RRM domain-containing protein (EGM_18125) in Macaca fascicularis

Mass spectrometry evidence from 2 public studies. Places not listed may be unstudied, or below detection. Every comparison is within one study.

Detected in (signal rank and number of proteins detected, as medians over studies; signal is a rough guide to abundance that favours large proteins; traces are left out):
cerebral cortex: #1500 of 5300 (1 study)
spinal cord: #1600 of 5200 (1 study)
liver: #2400 of 4300 (1 study)